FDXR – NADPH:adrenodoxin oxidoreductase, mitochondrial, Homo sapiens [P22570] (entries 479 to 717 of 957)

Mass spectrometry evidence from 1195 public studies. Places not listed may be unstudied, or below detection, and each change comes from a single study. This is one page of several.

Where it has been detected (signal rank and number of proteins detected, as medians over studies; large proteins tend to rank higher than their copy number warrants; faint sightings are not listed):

- decidua; #1200 of 1900 (1 study)
- CD4+CCR6+ T cells; #2000 of 5000 (1 study)
- iPSC-derived midbrain progenitor cells; #2300 of 6700 (1 study)
- high-grade glioma; #1700 of 3500 (2 studies, 820 to 2500)
- EBC-1 cells; #2400 of 7100 (1 study)
- AMO-1 cells; #1800 of 3900 (2 studies, 1400 to 2100)
- HPNE cells; #2000 of 4900 (1 study)
- U251 cells; #2100 of 5400 (3 studies, 2000 to 2600)
- bronchial epithelial cells (Homo sapiens with Severe acute respiratory syndrome-related coronavirus); #2100 of 5400 (1 study)
- cytotrophoblast progenitor cells; #1500 of 2900 (1 study)
- VCaP cells; #2300 of 6300 (2 studies, 2000 to 2500)
- iPS cells; #1800 of 3800 (4 studies, 980 to 2300)
- SW620 cells; #2300 of 6500 (5 studies, 1300 to 2500)
- diffuse intrinsic pontine glioma cells; #1600 of 3300 (1 study)
- Calu-3 cells; #2500 of 7400 (2 studies, 2000 to 3000)
- colon goblet cells; #2400 of 6800 (1 study)
- DLD-1 cells; #1900 of 4200 (8 studies, middle half 1700 to 2200)
- glioma stem cells; #2400 of 7000 (3 studies, 2100 to 4000)
- SK-MEL-2 cells; #2400 of 6600 (1 study)
- melanoma tumor; #1500 of 2700 (1 study)
- HL-60 cells; #2200 of 5700 (3 studies, 1300 to 2400)
- kidney organoids; #1900 of 4200 (1 study)
- Ishikawa cells; #2100 of 5400 (2 studies, 1600 to 2700)
- AC16 cells (Homo sapiens with Severe acute respiratory syndrome coronavirus 2); #1900 of 4400 (1 study)
- temporal cortex; #2000 of 4800 (2 studies, 1800 to 2300)
- trophectoderm stem cells; #1600 of 3000 (1 study)
- SaOS-2 cells; #2200 of 5400 (2 studies, 1900 to 2400)
- intestine; #1500 of 2600 (1 study)
- OVSAHO cells; #2100 of 5000 (1 study)
- HPAC cells; #1900 of 4300 (2 studies, 1400 to 2500)
- HEK293 Flp-In cells; #2700 of 8400 (1 study)
- PANC-1 and stellate cell co-culture; #1300 of 2000 (1 study)
- iPSC-derived dopaminergic neurons; #2800 of 8800 (1 study)
- KMS-34 cells; #2000 of 4700 (1 study)
- SK-MEL-239 cells; #2000 of 4700 (1 study)
- CHP-212 cells; #1300 of 1900 (1 study)
- Kasumi-1 cells; #2200 of 5200 (2 studies, 1600 to 2700)
- synovial membrane; #2500 of 7000 (1 study)
- OKF6/TERT1 cells; #1900 of 4100 (1 study)
- MFM223 and MDA-MB-231 cells; #2500 of 6900 (1 study)
- MOLM-13 cells; #2100 of 4800 (4 studies, 1600 to 2300)
- skeletal muscle myotubes; #1800 of 3400 (2 studies, 1400 to 2100)
- SCC13 cells; #2000 of 4400 (1 study)
- MKN45 cells; #1500 of 2400 (1 study)
- macrophages; #1800 of 3600 (2 studies, 970 to 2700)
- MM.1S cells; #2300 of 5900 (7 studies, 1400 to 3200)
- colon mucosa; #1900 of 3700 (4 studies, 1600 to 2100)
- Caki-2 cells; #1700 of 3300 (1 study)
- meninges; #1700 of 3100 (1 study)
- SNU-423 cells; #2500 of 6600 (1 study)
- temporal lobe; #1900 of 3800 (1 study)
- Jurkat cells; #2500 of 6700 (12 studies, middle half 2000 to 3000)
- peripheral blood mononuclear cells; #2400 of 6100 (4 studies, 1400 to 3200)
- pericytes (Homo sapiens with Severe acute respiratory syndrome coronavirus 2); #2500 of 6500 (1 study)
- parietal cortex; #1900 of 3700 (1 study)
- T cells; #2000 of 4000 (5 studies, 1100 to 2700)
- KGN cells; #2100 of 4600 (2 studies, 2000 to 2200)
- GAMG cells; #2600 of 7000 (2 studies, 2400 to 2800)
- BT-549 cells; #2600 of 7000 (3 studies, 2300 to 4300)
- occipital cortex; #1900 of 3800 (1 study)
- Calu-3 cells (Homo sapiens with Severe acute respiratory syndrome coronavirus 2); #2700 of 7400 (4 studies, 2200 to 3400)
- MOLT-16 cells; #1800 of 3400 (1 study)
- SK-OV-3 cells; #2200 of 4900 (1 study)
- dorsolateral prefrontal cortex; #1700 of 2800 (1 study)
- prostate cancer organoids; #2600 of 7100 (1 study)
- jejunal mucosa; #2500 of 6400 (1 study)
- right atrial appendage; #2000 of 3900 (1 study)
- mesangial cells; #2600 of 6800 (1 study)
- exocrine pancreas parenchyma; #1600 of 2500 (1 study)
- pericytes (Homo sapiens with Human immunodeficiency virus 1 with Severe acute respiratory syndrome coronavirus 2); #2600 of 6500 (1 study)
- 451Lu cells; #2000 of 4000 (1 study)
- B cells; #2200 of 4900 (2 studies, 1500 to 2900)
- Mono-Mac-6 cells; #2500 of 6000 (1 study)
- stem cell-derived cerebral organoids; #2400 of 5600 (1 study)
- jejunal enterocytes; #2500 of 6200 (1 study)
- BT-474 cells; #2400 of 5800 (4 studies, 1900 to 2600)
- monocyte-derived macrophages; #2300 of 5000 (8 studies, middle half 1900 to 2700)
- MO3.13 cells; #1600 of 2400 (2 studies, 1000 to 2100)
- myocardium; #2500 of 6000 (1 study)
- SKOV3-IP1 cells; #2500 of 6300 (1 study)
- HGEK-16 gingival keratinocytes (Homo sapiens with Aggregatibacter actinomycetemcomitans); #1800 of 3300 (1 study)
- rectal cancer; #2000 of 4000 (1 study)
- PLB-985 cells; #2500 of 5900 (1 study)
- H9 embryonic stem cells; #2200 of 4600 (1 study)
- vertebra bone marrow; #2400 of 5400 (1 study)
- transplanted colon organoids; #2200 of 4700 (1 study)
- SUM159PT cells; #2500 of 6000 (4 studies, 1800 to 4100)
- MKL-1 cells (Homo sapiens with Merkel cell polyomavirus); #2000 of 3900 (1 study)
- AC16 cells; #2600 of 6500 (2 studies, 1600 to 3700)
- HGEK-16 gingival keratinocytes (Homo sapiens with Aggregatibacter aphrophilus); #1900 of 3300 (1 study)
- JSQ-3 cells; #1900 of 3300 (1 study)
- spleen; #1900 of 3200 (1 study)
- HCT-15 cells; #2500 of 5900 (2 studies, 2000 to 3000)
- telencephalic organoids; #2500 of 5900 (1 study)
- SK-MEL-147 cells; #3000 of 8000 (1 study)
- ME-1 cells; #2500 of 5800 (1 study)
- HBEC3-KT cells; #2300 of 4600 (1 study)
- KG-1 cells; #2600 of 6000 (1 study)
- KG-1a cells; #2600 of 6000 (1 study)
- AsPC-1 cells; #2100 of 4000 (3 studies, 1700 to 2600)
- NCI-H2030 cells; #2500 of 5600 (2 studies, 2000 to 3000)
- lung; #2300 of 4700 (7 studies, 1300 to 5800)
- SCC61 cells; #1900 of 3300 (1 study)
- dentate gyrus; #2400 of 4900 (1 study)
- patient-derived glioblastoma cells; #2200 of 4100 (1 study)
- meibomian gland carcinoma cells; #2100 of 3800 (1 study)
- brain organoids (Homo sapiens with Oropouche virus); #2500 of 5200 (1 study)
- Expi293F cells; #2000 of 3400 (1 study)
- Huh7 cells; #2900 of 7400 (9 studies, middle half 2000 to 4100)
- soleus muscle; #2000 of 3600 (1 study)
- coronary artery smooth muscle cells; #2100 of 3600 (2 studies, 1500 to 2600)
- Flp-In 293 cells; #3000 of 7700 (1 study)
- BEAS-2B cells; #2500 of 5100 (2 studies, 1700 to 3200)
- embryoid bodies; #2900 of 7200 (1 study)
- head and neck squamous cell carcinoma tumor; #3300 of 9200 (1 study)
- HGEK-16 gingival keratinocytes; #1900 of 3100 (1 study)
- HGEK-16 gingival keratinocytes (Homo sapiens with Aggregatibacter aphrophilus with Aggregatibacter actinomycetemcomitans); #2000 of 3300 (1 study)
- memory T cells; #2600 of 5500 (1 study)
- MCF7-TR cells; #1900 of 3100 (1 study)
- epithelial cells; #1900 of 2900 (1 study)
- MDA-MB-231 cells; #2700 of 5800 (18 studies, middle half 1800 to 3400)
- KM12 cells; #2600 of 5500 (2 studies, 2000 to 3200)
- ileum; #2100 of 3500 (1 study)
- stem cell-derived islets; #2400 of 4700 (1 study)
- MDA-MB-231-LM2 cells; #2700 of 5600 (1 study)
- skull; #2100 of 3300 (1 study)
- monocytes; #2100 of 3400 (2 studies, 1900 to 2300)
- regulatory T cells; #2000 of 3100 (1 study)
- urothelial cells; #3200 of 7500 (1 study)
- bronchoalveolar lavage fluid; #2500 of 4600 (1 study)
- CD34+ bone marrow cells; #2400 of 4100 (1 study)
- urothelial cells (Homo sapiens with BK polyomavirus); #3200 of 7500 (1 study)
- bone marrow stromal stem cells; #2200 of 3700 (1 study)
- THP-1 cells (Homo sapiens with Semliki Forest virus); #2600 of 4900 (1 study)
- 143B cells; #2500 of 4500 (1 study)
- HSB-2 cells; #2100 of 3300 (1 study)
- UT-7 cells; #2900 of 5900 (1 study)
- RPE1 cells; #2500 of 4600 (3 studies, 1100 to 3600)
- blood neutrophils; #2500 of 4500 (3 studies, 560 to 3100)
- pancreatic tumor epithelium; #2100 of 3200 (1 study)
- 1BR3-hTERT cells; #3300 of 7400 (1 study)
- A673 cells; #2900 of 5900 (2 studies, 1700 to 4100)
- SiHa cells (Homo sapiens with Human papillomavirus type 16); #2400 of 3900 (1 study)
- DAOY cells; #3200 of 7000 (1 study)
- myoblasts; #2200 of 3400 (1 study)
- pleura; #2900 of 5500 (1 study)
- hTERT RPE-1 cells; #3400 of 7800 (2 studies, 3200 to 3600)
- pancreatic duct-like organoids; #2700 of 5000 (2 studies, 2600 to 2800)
- ES-2 cells; #2700 of 4800 (1 study)
- OCI-Ly1 cells; #3500 of 7900 (1 study)
- myoblasts (Homo sapiens with Zika virus); #2200 of 3300 (1 study)
- RD cells; #3500 of 7700 (2 studies, 3000 to 3900)
- NCI-H1975 cells; #3500 of 7900 (1 study)
- HFFF-TERT fibroblasts (Homo sapiens with human cytomegalovirus); #3000 of 5800 (1 study)
- HMy2.C1R cells; #3500 of 7700 (1 study)
- SK-N-BE(2) cells; #3200 of 6600 (2 studies, 2700 to 3800)
- renal proximal tubular epithelial cells; #3500 of 7500 (1 study)
- monocyte-derived mature dendritic cells (Homo sapiens with Human alphaherpesvirus 1); #2500 of 3900 (1 study)
- THP-1 cells; #2900 of 5100 (11 studies, middle half 2200 to 3500)
- double-positive cells; #3100 of 5800 (1 study)
- CuFi-5 cells; #2400 of 3700 (1 study)
- HEK293T cells (Homo sapiens with Severe acute respiratory syndrome coronavirus 2); #2900 of 5200 (1 study)
- MDA-MB-415 cells; #2600 of 4000 (1 study)
- U937 cells; #3100 of 5800 (5 studies, 2500 to 3300)
- skeletal muscle; #2600 of 4200 (3 studies, 1100 to 3300)
- peripheral blood leukocytes; #2600 of 4100 (1 study)
- cultured breast cell line; #3400 of 6900 (1 study)
- NCI-H1568 cells; #3500 of 7200 (1 study)
- RS4;11 cells; #3100 of 5800 (1 study)
- BLM cells; #3600 of 7700 (1 study)
- renal proximal tubular epithelial cells (Homo sapiens with BK polyomavirus); #3600 of 7500 (1 study)
- mature monocyte-derived dendritic cells (Homo sapiens with human herpesvirus 2); #2600 of 3800 (1 study)
- pelvis; #3100 of 5400 (1 study)
- THP-1 macrophages (Homo sapiens with Vaccinia virus); #3500 of 7200 (1 study)
- THP-1 macrophages; #3100 of 5500 (4 studies, 2500 to 3800)
- neurons; #3200 of 5800 (1 study)
- C-28/I2 cells; #2600 of 3800 (1 study)
- naive T cells; #3200 of 5400 (1 study)
- T-ALL cells; #3700 of 7500 (1 study)
- HK-2 cells (Homo sapiens with Severe acute respiratory syndrome coronavirus 2); #2900 of 4300 (1 study)
- U1 cells (Homo sapiens with Human immunodeficiency virus 1); #3500 of 6400 (1 study)
- mammary xenograft tumor (Homo sapiens with Mus musculus); #4000 of 8100 (1 study)
- Burkitt lymphoma tumor; #3100 of 4900 (1 study)
- Huh7 xenograft tumor (Homo sapiens with Mus musculus); #3000 of 4400 (1 study)
- PL-21 cells; #3400 of 5700 (1 study)
- BE(2)-C cells; #4000 of 7400 (1 study)
- NB4 cells; #3600 of 6000 (1 study)
- articular chondrocytes; #4000 of 7200 (1 study)
- Huh7 cells (Homo sapiens with MERS coronavirus); #4000 of 6900 (1 study)
- pelvis bone marrow; #3700 of 5500 (1 study)
- Huh7 cells (Homo sapiens with SARS coronavirus); #4000 of 6500 (1 study)
- EGI-1 cells; #3900 of 5800 (1 study)
- fibroblasts (Homo sapiens with Murine respirovirus); #4500 of 7300 (1 study)
- HCCLM3 cells; #4100 of 5800 (1 study)

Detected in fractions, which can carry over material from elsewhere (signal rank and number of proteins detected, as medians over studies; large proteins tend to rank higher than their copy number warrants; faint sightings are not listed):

- HCT116 cells, mitochondria; #41 of 1000 (1 study)
- fibroblasts, mitochondria; #67 of 2300 (1 study)
- U2OS cells, mitochondrial membranes; #140 of 3600 (1 study)
- K562 cells, mitochondria; #130 of 3100 (1 study)
- Jurkat cells, extracellular vesicles; #170 of 4600 (1 study)
- U2OS cells, mitochondria-enriched membranes; #180 of 3900 (1 study)
- U2OS cells, SDS-insoluble fraction; #110 of 1000 (1 study)
- SH-SY5Y cells, mitochondria; #270 of 3000 (1 study)
- K562 cells, mitochondria soluble fraction; #300 of 2200 (1 study)
- LAPC-4 cells, extracellular vesicles; #520 of 5600 (1 study)
- foreskin fibroblasts, cytoplasm; #630 of 5900 (1 study)
- HEK293 cells, nucleoplasm; #490 of 3400 (1 study)
- HD-MB03 cells, nucleus; #400 of 2200 (1 study)
- engineered vascular tissue, ECM-enriched extract (guanidine); #790 of 7800 (1 study)
- HCT116 cells, nucleus; #610 of 4100 (2 studies, 540 to 680)
- HEK293 cells, mitochondria; #520 of 2900 (7 studies, 71 to 740)
- liver, low-speed pellet; #590 of 3600 (1 study)
- MIA PaCa-2 cells, soluble fraction; #440 of 2000 (1 study)
- HEK293T cells, mitochondria; #520 of 2700 (2 studies, 500 to 540)
- metastatic melanoma tissue, extracellular vesicles; #820 of 6000 (1 study)
- K562 cells, lysosomes; #640 of 3700 (1 study)
- engineered vascular tissue, soluble extract; #950 of 8100 (1 study)
- MIHA cells, extracellular vesicles; #460 of 1800 (1 study)
- HCT116 cells, cytoplasm; #610 of 3000 (2 studies, 440 to 780)
- K562 cells, lysosomal insoluble fraction; #670 of 3600 (1 study)
- HAP1 cells, mitochondria; #590 of 2700 (1 study)
- PC-3 cells, membranes; #770 of 4600 (1 study)
- DOK cells, migrasomes; #560 of 2300 (1 study)
- MOLM-13 cells, mitochondria; #550 of 2100 (1 study)
- EBV B lymphoblastoid cells, cell surface; #640 of 2700 (1 study)
- MCF-7 cells, extracellular vesicles; #570 of 2100 (1 study)
- umbilical vein endothelial cells, mitochondria; #690 of 2900 (1 study)
- K562 cells, NP-40-soluble fraction; #980 of 5400 (1 study)
- vascular smooth muscle cells, extracellular vesicles; #830 of 3900 (1 study)
- HCT116 cells, membranes; #710 of 2400 (1 study)
- brain microvascular endothelial cells, extracellular vesicles; #790 of 2900 (1 study)
- Caco-2 cells, membranes; #770 of 2600 (1 study)
- U2OS cells, nucleus; #840 of 3100 (1 study)
- induced pluripotent stem cells, mitochondria-enriched membranes; #890 of 3300 (1 study)
- spinal cord, synaptoneurosomes; #1100 of 5500 (1 study)
- iPSC-derived cortical neurons, insoluble fraction; #940 of 3200 (1 study)
- glioblastoma cells, mitochondria-associated membranes; #1400 of 7500 (1 study)
- HEK293F cells, cytoplasm; #1300 of 5700 (1 study)
- HEK293 cells, soluble fraction; #1100 of 4300 (1 study)
- angular gyrus, sarkosyl-insoluble fraction; #1500 of 7500 (1 study)